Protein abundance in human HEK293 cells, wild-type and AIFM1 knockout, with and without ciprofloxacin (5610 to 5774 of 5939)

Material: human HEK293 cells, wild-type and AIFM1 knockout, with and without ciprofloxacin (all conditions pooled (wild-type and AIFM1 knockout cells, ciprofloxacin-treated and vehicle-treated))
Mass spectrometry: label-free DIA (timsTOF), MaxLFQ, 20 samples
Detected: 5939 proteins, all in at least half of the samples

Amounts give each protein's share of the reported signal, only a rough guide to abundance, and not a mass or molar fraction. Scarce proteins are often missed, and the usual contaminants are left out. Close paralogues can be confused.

| symbol | accession | protein name | abundance (ppm) | seen in |
| --- | --- | --- | --- | --- |
| SLC30A6 | Q6NXT4 | Zinc transporter 6 | 8.4 | 11/20 |
| DNTTIP2 | Q5QJE6 | Deoxynucleotidyltransferase terminal-interacting protein 2 | 8.4 | 20/20 |
| SF3B4 | Q15427 | Splicing factor 3B subunit 4 | 8.4 | 20/20 |
| MEX3A | A1L020 | RNA-binding protein MEX3A | 8.4 | 20/20 |
| MRGBP | Q9NV56 | MRG/MORF4L-binding protein | 8.3 | 14/20 |
| RBCK1 | Q9BYM8 | RanBP-type and C3HC4-type zinc finger-containing protein 1 | 8.3 | 10/20 |
| PIGP | P57054 | Phosphatidylinositol N-acetylglucosaminyltransferase subunit P | 8.3 | 18/20 |
| SEZ6L2 | Q6UXD5 | Seizure 6-like protein 2 | 8.3 | 20/20 |
| KMT2A | Q03164 | Histone-lysine N-methyltransferase 2A | 8.3 | 20/20 |
| BTBD1 | Q9H0C5 | BTB/POZ domain-containing protein 1 | 8.3 | 16/20 |
| USP22 | Q9UPT9 | Ubiquitin carboxyl-terminal hydrolase 22 | 8.3 | 20/20 |
| SELENOT | P62341 | Thioredoxin reductase-like selenoprotein T | 8.3 | 18/20 |
| TMEM259 | Q4ZIN3 | Membralin | 8.3 | 20/20 |
| SNRNP35 | Q16560 | U11/U12 small nuclear ribonucleoprotein 35 kDa protein | 8.3 | 19/20 |
| PCIF1 | Q9H4Z3 | mRNA (2'-O-methyladenosine-N(6)-)-methyltransferase | 8.3 | 18/20 |
| NIFK | Q9BYG3 | MKI67 FHA domain-interacting nucleolar phosphoprotein | 8.3 | 13/20 |
| BYSL | Q13895 | Bystin | 8.3 | 16/20 |
| MOCS1 | Q9NZB8 | Molybdenum cofactor biosynthesis protein 1 | 8.3 | 17/20 |
| PER1 | O15534 | Period circadian protein homolog 1 | 8.2 | 20/20 |
| ATP6V1D | Q9Y5K8 | V-type proton ATPase subunit D | 8.2 | 18/20 |
| ZEB2 | O60315 | Zinc finger E-box-binding homeobox 2 | 8.2 | 18/20 |
| PARP9 | Q8IXQ6 | Protein mono-ADP-ribosyltransferase PARP9 | 8.2 | 10/20 |
| RAD51AP1 | Q96B01 | RAD51-associated protein 1 | 8.1 | 18/20 |
| CCDC14 | Q49A88 | Coiled-coil domain-containing protein 14 | 8.1 | 16/20 |
| IFT80 | Q9P2H3 | Intraflagellar transport protein 80 homolog | 8.1 | 20/20 |
| LIN28B | Q6ZN17 | Protein lin-28 homolog B | 8.1 | 16/20 |
| ITPRIPL1 | Q6GPH6 | Inositol 1,4,5-trisphosphate receptor-interacting protein-like 1 | 8.1 | 18/20 |
| KDELR2 | P33947 | ER lumen protein-retaining receptor 2 | 8 | 19/20 |
| TYSND1 | Q2T9J0 | Peroxisomal leader peptide-processing protease | 8 | 19/20 |
| RASA3 | Q14644 | Ras GTPase-activating protein 3 | 8 | 14/20 |
| MRPS10 | P82664 | Small ribosomal subunit protein uS10m | 8 | 13/20 |
| DDA1 | Q9BW61 | DET1- and DDB1-associated protein 1 | 8 | 11/20 |
| PPP1R15B | Q5SWA1 | Protein phosphatase 1 regulatory subunit 15B | 8 | 19/20 |
| STBD1 | O95210 | Starch-binding domain-containing protein 1 | 8 | 20/20 |
| NACA4P | Q9BZK3 | Putative nascent polypeptide-associated complex subunit alpha-like protein | 8 | 20/20 |
| ARMC1 | Q9NVT9 | Armadillo repeat-containing protein 1 | 8 | 12/20 |
| TPD52L2 | O43399 | Tumor protein D54 | 8 | 15/20 |
| DTWD1 | Q8N5C7 | tRNA-uridine aminocarboxypropyltransferase 1 | 7.9 | 19/20 |
| TSHZ3 | Q63HK5 | Teashirt homolog 3 | 7.9 | 20/20 |
| HMGXB4 | Q9UGU5 | HMG domain-containing protein 4 | 7.9 | 20/20 |
| FERMT1 | Q9BQL6 | Fermitin family homolog 1 | 7.9 | 11/20 |
| MRPL12 | P52815 | Large ribosomal subunit protein bL12m | 7.8 | 10/20 |
| ARHGAP32 | A7KAX9 | Rho GTPase-activating protein 32 | 7.8 | 20/20 |
| SORBS1 | Q9BX66 | Sorbin and SH3 domain-containing protein 1 | 7.8 | 19/20 |
| LONRF2 | Q1L5Z9 | LON peptidase N-terminal domain and RING finger protein 2 | 7.8 | 17/20 |
| AP4B1 | Q9Y6B7 | AP-4 complex subunit beta-1 | 7.7 | 19/20 |
| PHACTR4 | Q8IZ21 | Phosphatase and actin regulator 4 | 7.7 | 19/20 |
| NUCB1 | Q02818 | Nucleobindin-1 | 7.7 | 10/20 |
| ACTR3B | Q9P1U1 | Actin-related protein 3B | 7.7 | 14/20 |
| TSC22D1 | Q15714 | TSC22 domain family protein 1 | 7.7 | 17/20 |
| UBAP1 | Q9NZ09 | Ubiquitin-associated protein 1 | 7.6 | 13/20 |
| ABCC10 | Q5T3U5 | ATP-binding cassette sub-family C member 10 | 7.6 | 19/20 |
| PABIR2 | Q7Z309 | PABIR family member 2 | 7.6 | 15/20 |
| ROBO2 | Q9HCK4 | Roundabout homolog 2 | 7.6 | 13/20 |
| SNX11 | Q9Y5W9 | Sorting nexin-11 | 7.6 | 12/20 |
| ACOX3 | O15254 | Peroxisomal acyl-coenzyme A oxidase 3 | 7.6 | 19/20 |
| UNCX | A6NJT0 | Homeobox protein unc-4 homolog | 7.6 | 15/20 |
| MRPL47 | Q9HD33 | Large ribosomal subunit protein uL29m | 7.5 | 10/20 |
| CENPI | Q92674 | Centromere protein I | 7.5 | 14/20 |
| CISD2 | Q8N5K1 | CDGSH iron-sulfur domain-containing protein 2 | 7.5 | 11/20 |
| D2HGDH | Q8N465 | D-2-hydroxyglutarate dehydrogenase, mitochondrial | 7.5 | 11/20 |
| CAPG | P40121 | Macrophage-capping protein | 7.4 | 13/20 |
| NGEF | Q8N5V2 | Ephexin-1 | 7.4 | 18/20 |
| SGSM3 | Q96HU1 | Small G protein signaling modulator 3 | 7.4 | 16/20 |
| PRIMPOL | Q96LW4 | DNA-directed primase/polymerase protein | 7.4 | 20/20 |
| PLA2G15 | Q8NCC3 | Lysosomal phospholipase A and acyltransferase | 7.4 | 15/20 |
| ZZZ3 | Q8IYH5 | ZZ-type zinc finger-containing protein 3 | 7.4 | 12/20 |
| RAB11FIP2 | Q7L804 | Rab11 family-interacting protein 2 | 7.4 | 20/20 |
| STX7 | O15400 | Syntaxin-7 | 7.4 | 17/20 |
| DMWD | Q09019 | Dystrophia myotonica WD repeat-containing protein | 7.3 | 17/20 |
| GADD45GIP1 | Q8TAE8 | Large ribosomal subunit protein mL64 | 7.3 | 12/20 |
| SAMD4B | Q5PRF9 | Protein Smaug homolog 2 | 7.3 | 19/20 |
| LZTS2 | Q9BRK4 | Leucine zipper putative tumor suppressor 2 | 7.3 | 20/20 |
| STON1 | Q9Y6Q2 | Stonin-1 | 7.3 | 17/20 |
| TCEAL4 | Q96EI5 | Transcription elongation factor A protein-like 4 | 7.3 | 12/20 |
| ASNSD1 | Q9NWL6 | Asparagine synthetase domain-containing protein 1 | 7.3 | 20/20 |
| CCNB1 | P14635 | G2/mitotic-specific cyclin-B1 | 7.3 | 15/20 |
| HMOX2 | P30519 | Heme oxygenase 2 | 7.3 | 16/20 |
| RC3H1 | Q5TC82 | Roquin-1 | 7.2 | 15/20 |
| RCL1 | Q9Y2P8 | RNA 3'-terminal phosphate cyclase-like protein | 7.2 | 17/20 |
| OTUD5 | Q96G74 | OTU domain-containing protein 5 | 7.2 | 14/20 |
| BRF2 | Q9HAW0 | Transcription factor IIIB 50 kDa subunit | 7.2 | 17/20 |
| CHMP5 | Q9NZZ3 | Charged multivesicular body protein 5 | 7.2 | 15/20 |
| GLCE | O94923 | D-glucuronyl C5-epimerase | 7.2 | 19/20 |
| LRRC8E | Q6NSJ5 | Volume-regulated anion channel subunit LRRC8E | 7.2 | 17/20 |
| SGTB | Q96EQ0 | Small glutamine-rich tetratricopeptide repeat-containing protein beta | 7.2 | 15/20 |
| PDK2 | Q15119 | [Pyruvate dehydrogenase (acetyl-transferring)] kinase isozyme 2, mitochondrial | 7.2 | 20/20 |
| FBXO44 | Q9H4M3 | F-box only protein 44 | 7.1 | 17/20 |
| PLCD3 | Q8N3E9 | 1-phosphatidylinositol 4,5-bisphosphate phosphodiesterase delta-3 | 7.1 | 20/20 |
| PIP5K1C | O60331 | Phosphatidylinositol 4-phosphate 5-kinase type-1 gamma | 7.1 | 15/20 |
| MNX1 | P50219 | Motor neuron and pancreas homeobox protein 1 | 7 | 18/20 |
| DCAF12 | Q5T6F0 | DDB1- and CUL4-associated factor 12 | 7 | 18/20 |
| THUMPD2 | Q9BTF0 | U6 snRNA (guanine-N(2))-methyltransferase THUMPD2 | 7 | 20/20 |
| PARP16 | Q8N5Y8 | Protein mono-ADP-ribosyltransferase PARP16 | 7 | 19/20 |
| AJUBA | Q96IF1 | LIM domain-containing protein ajuba | 6.9 | 12/20 |
| NBEAL1 | Q6ZS30 | Neurobeachin-like protein 1 | 6.9 | 19/20 |
| KLHL41 | O60662 | Kelch-like protein 41 | 6.9 | 18/20 |
| WTAP | Q15007 | Pre-mRNA-splicing regulator WTAP | 6.9 | 19/20 |
| USP3 | Q9Y6I4 | Ubiquitin carboxyl-terminal hydrolase 3 | 6.9 | 17/20 |
| ARHGAP39 | Q9C0H5 | Rho GTPase-activating protein 39 | 6.9 | 19/20 |
| FUT8 | Q9BYC5 | Alpha-(1,6)-fucosyltransferase | 6.9 | 13/20 |
| RASSF7 | Q02833 | Ras association domain-containing protein 7 | 6.8 | 17/20 |
| TRAK1 | Q9UPV9 | Trafficking kinesin-binding protein 1 | 6.8 | 12/20 |
| SINHCAF | Q9NP50 | SIN3-HDAC complex-associated factor | 6.8 | 20/20 |
| CFAP298 | P57076 | Cilia- and flagella-associated protein 298 | 6.8 | 12/20 |
| PIEZO1 | Q92508 | Piezo-type mechanosensitive ion channel component 1 | 6.8 | 14/20 |
| RTRAF | Q9Y224 | RNA transcription, translation and transport factor protein | 6.8 | 18/20 |
| ICE1 | Q9Y2F5 | Little elongation complex subunit 1 | 6.8 | 20/20 |
| CDR2 | Q01850 | Cerebellar degeneration-related protein 2 | 6.7 | 11/20 |
| NLGN1 | Q8N2Q7 | Neuroligin-1 | 6.7 | 18/20 |
| KDM4C | Q9H3R0 | Lysine-specific demethylase 4C | 6.7 | 11/20 |
| CMSS1 | Q9BQ75 | Protein CMSS1 | 6.7 | 12/20 |
| SSU72 | Q9NP77 | RNA polymerase II subunit A C-terminal domain phosphatase SSU72 | 6.6 | 13/20 |
| ANK1 | P16157 | Ankyrin-1 | 6.6 | 16/20 |
| PMS1 | P54277 | PMS1 protein homolog 1 | 6.6 | 16/20 |
| CCNH | P51946 | Cyclin-H | 6.6 | 18/20 |
| CAAP1 | Q9H8G2 | Caspase activity and apoptosis inhibitor 1 | 6.6 | 17/20 |
| UGT8 | Q16880 | 2-hydroxyacylsphingosine 1-beta-galactosyltransferase | 6.6 | 16/20 |
| ARFIP1 | P53367 | Arfaptin-1 | 6.5 | 13/20 |
| BAG5 | Q9UL15 | BAG family molecular chaperone regulator 5 | 6.5 | 13/20 |
| H6PD | O95479 | GDH/6PGL endoplasmic bifunctional protein | 6.5 | 13/20 |
| MEGF8 | Q7Z7M0 | Multiple epidermal growth factor-like domains protein 8 | 6.5 | 13/20 |
| MRPS18B | Q9Y676 | Small ribosomal subunit protein mS40 | 6.5 | 13/20 |
| ZNF536 | O15090 | Zinc finger protein 536 | 6.5 | 11/20 |
| ATRN | O75882 | Attractin | 6.5 | 15/20 |
| FAM210A | Q96ND0 | Protein FAM210A | 6.5 | 12/20 |
| NAXD | Q8IW45 | ATP-dependent (S)-NAD(P)H-hydrate dehydratase | 6.5 | 17/20 |
| PDE4D | Q08499 | 3',5'-cyclic-AMP phosphodiesterase 4D | 6.4 | 11/20 |
| ZBTB5 | O15062 | Zinc finger and BTB domain-containing protein 5 | 6.4 | 17/20 |
| LRP6 | O75581 | Low-density lipoprotein receptor-related protein 6 | 6.4 | 17/20 |
| ARHGAP29 | Q52LW3 | Rho GTPase-activating protein 29 | 6.4 | 18/20 |
| CYHR1 | Q6ZMK1 | Cysteine and histidine-rich protein 1 | 6.4 | 17/20 |
| ODF2 | Q5BJF6 | Outer dense fiber protein 2 | 6.3 | 14/20 |
| ZNF589 | Q86UQ0 | Zinc finger protein 589 | 6.3 | 19/20 |
| CADPS2 | Q86UW7 | Calcium-dependent secretion activator 2 | 6.3 | 11/20 |
| SMARCA2 | P51531 | SWI/SNF-related matrix-associated actin-dependent regulator of chromatin subfamily A member 2 | 6.3 | 14/20 |
| CETN2 | P41208 | Centrin-2 | 6.3 | 15/20 |
| CPPED1 | Q9BRF8 | Serine/threonine-protein phosphatase CPPED1 | 6.3 | 17/20 |
| FAT1 | Q14517 | Protocadherin Fat 1 | 6.3 | 18/20 |
| NBEAL2 | Q6ZNJ1 | Neurobeachin-like protein 2 | 6.2 | 19/20 |
| AGBL3 | Q8NEM8 | Cytosolic carboxypeptidase 3 | 6.2 | 13/20 |
| CCDC50 | Q8IVM0 | Coiled-coil domain-containing protein 50 | 6.2 | 11/20 |
| PECR | Q9BY49 | Peroxisomal trans-2-enoyl-CoA reductase | 6.2 | 17/20 |
| PBX2 | P40425 | Pre-B-cell leukemia transcription factor 2 | 6.2 | 18/20 |
| ZDHHC5 | Q9C0B5 | Palmitoyltransferase ZDHHC5 | 6.2 | 16/20 |
| ABCD4 | O14678 | Lysosomal cobalamin transporter ABCD4 | 6.2 | 16/20 |
| THUMPD1 | Q9NXG2 | THUMP domain-containing protein 1 | 6.2 | 14/20 |
| GLI2 | P10070 | Zinc finger protein GLI2 | 6.2 | 19/20 |
| POP5 | Q969H6 | Ribonuclease P/MRP protein subunit POP5 | 6.1 | 14/20 |
| PLTP | P55058 | Phospholipid transfer protein | 6.1 | 13/20 |
| PPTC7 | Q8NI37 | Protein phosphatase PTC7 homolog | 6.1 | 18/20 |
| SIAE | Q9HAT2 | Sialate O-acetylesterase | 6.1 | 13/20 |
| ATF7 | P17544 | Cyclic AMP-dependent transcription factor ATF-7 | 6.1 | 19/20 |
| HGH1 | Q9BTY7 | Protein HGH1 homolog | 6.1 | 11/20 |
| ENOSF1 | Q7L5Y1 | Mitochondrial enolase superfamily member 1 | 6.1 | 19/20 |
| CEP76 | Q8TAP6 | Centrosomal protein of 76 kDa | 6 | 17/20 |
| KIF24 | Q5T7B8 | Kinesin-like protein KIF24 | 6 | 12/20 |
| SLC44A1 | Q8WWI5 | Choline transporter-like protein 1 | 6 | 13/20 |
| ALAD | P13716 | Delta-aminolevulinic acid dehydratase | 6 | 12/20 |
| ZNF618 | Q5T7W0 | Zinc finger protein 618 | 6 | 18/20 |
| ULK3 | Q6PHR2 | Serine/threonine-protein kinase ULK3 | 6 | 10/20 |
| MPHOSPH8 | Q99549 | M-phase phosphoprotein 8 | 6 | 14/20 |
| CNKSR3 | Q6P9H4 | Connector enhancer of kinase suppressor of ras 3 | 6 | 19/20 |
| MB21D2 | Q8IYB1 | Nucleotidyltransferase MB21D2 | 5.9 | 19/20 |
| CYB5R4 | Q7L1T6 | Cytochrome b5 reductase 4 | 5.9 | 18/20 |